**Tmlhe, Trimethyllysine dioxygenase, mitochondrial, Rattus norvegicus**

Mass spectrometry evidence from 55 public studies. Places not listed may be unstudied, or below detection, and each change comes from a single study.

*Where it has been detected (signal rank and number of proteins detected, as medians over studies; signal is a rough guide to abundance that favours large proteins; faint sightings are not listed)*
kidney tubules; no. 240 of 5900 (1 study)
kidney; no. 250 of 4000 (6 studies, 190 to 450)
glomerulus; no. 400 of 6200 (1 study)
bone marrow mesenchymal stromal cells; no. 1100 of 7300 (1 study)
right ventricle; no. 1100 of 5300 (1 study)
left ventricle; no. 1200 of 5400 (1 study)
heart; no. 1100 of 4100 (10 studies, middle half 1100 to 1400)
heart left ventricle; no. 1200 of 3300 (4 studies, 700 to 1900)
left atrium; no. 1600 of 5600 (1 study)
right atrium; no. 1600 of 5700 (1 study)
INS-1E cells; no. 1800 of 6300 (2 studies, 1300 to 2300)
atrial cardiomyocytes; no. 1600 of 4400 (1 study)
heart ventricle; no. 1200 of 2100 (1 study)
lung; no. 2000 of 5100 (3 studies, 1600 to 2600)
skeletal muscle; no. 1700 of 3400 (1 study)
INS-1 832/13 cells; no. 1700 of 3200 (1 study)
primitive heart tube; no. 2600 of 7100 (1 study)
liver; no. 1900 of 3700 (7 studies, 1100 to 2400)
cardiomyocytes; no. 1700 of 3000 (3 studies, 740 to 1900)
neurointermediate lobe of pituitary; no. 2700 of 7400 (2 studies, 2600 to 2700)
heart primordium; no. 2700 of 7200 (1 study)
oligodendrocyte precursor cells; no. 1900 of 3400 (1 study)
R28 cells; no. 2100 of 4200 (1 study)
spinal cord; no. 2400 of 5500 (4 studies, 960 to 4100)
cardiac fibroblasts; no. 1900 of 2800 (1 study)
prostate; no. 2300 of 3900 (1 study)
frontal cortex; no. 3400 of 6700 (1 study)
hippocampus; no. 4200 of 7300 (2 studies, 3900 to 4400)
INS-1 cells; no. 3500 of 5000 (1 study)
testis; no. 3700 of 5600 (1 study)

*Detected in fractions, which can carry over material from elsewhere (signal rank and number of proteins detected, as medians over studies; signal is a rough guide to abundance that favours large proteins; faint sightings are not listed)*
kidney, mitochondria; no. 110 of 810 (1 study)
juxtamedullary renal cortex, depleted of abundant proteins; no. 260 of 1500 (1 study)
outer renal cortex, depleted of abundant proteins; no. 360 of 1500 (1 study)
INS-1E cells, membranes; no. 1300 of 9300 (1 study)

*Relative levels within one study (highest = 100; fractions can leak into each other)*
kidney 100, heart 10, skeletal muscle 5, lung 4, down to testis 1
kidney 100, skeletal muscle 6, lung 5, testis 2
fractions of INS-1E cells: membranes 100, whole 50, nucleus 35, cytoplasm 2

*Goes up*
spontaneously hypertensive vs normotensive Wistar Kyoto rats at 30 weeks — cerebral arteries of spontaneously hypertensive rats vs cerebral arteries of Wistar Kyoto rats — 2× (n=4)
spontaneously hypertensive vs Wistar Kyoto rats, both 30 weeks old — frontal cortex of 30-week-old rats — 3.1× (n=4)
spontaneously hypertensive vs Wistar Kyoto rats, both 40 weeks old — frontal cortex of 40-week-old rats — 2.7× (n=4)
ZSF1 obese HFpEF vs WKY control — liver of rats — 2.4× (n=5)

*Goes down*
angiotumoroid (tumor cells plus microvascular fragments) vs tumor cell spheroid — angiotumoroids of primary rat breast tumor cells co-cultured with adipose-derived microvascular fragments in low-attachment culture vs spheroids of primary rat breast tumor cells grown in low-attachment culture — 1.7× (n=4)
angiotumoroid (tumor cells plus microvascular fragments) vs microvascular fragment spheroid — angiotumoroids of primary rat breast tumor cells co-cultured with adipose-derived microvascular fragments in low-attachment culture vs spheroids of rat adipose-derived microvascular fragments grown in low-attachment culture — 1.7× (n=4)
doxorubicin vs saline — hearts of young Sprague-Dawley rats, males and females pooled — 1.7× (n=6)

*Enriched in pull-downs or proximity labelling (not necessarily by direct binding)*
AKAP2 immunoprecipitation vs control IgG — anti-AKAP2 immunoprecipitations from primary rat cardiac fibroblasts — quantified only in AKAP2 IP (n=3)

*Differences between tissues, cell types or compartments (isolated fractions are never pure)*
cytoplasm vs total lysate — Rattus norvegicus INS-1E cells — 51× lower (n=3)
membrane fraction vs total lysate — Rattus norvegicus INS-1E cells — 1.6× higher (n=3)
kidney vs lung — Rattus norvegicus — 27× higher (n=8, technical repeats)
kidney vs liver — Rattus norvegicus — 6.6× higher (n=3)
tubules vs glomeruli, after ex vivo perifusion — Rattus norvegicus — 2.4× higher (n=3)
lung vs kidney — Rattus norvegicus — 23× lower (n=4)
leg muscle vs kidney — Rattus norvegicus — 15× lower (n=4)
testis vs kidney — Rattus norvegicus — 51× lower (n=4)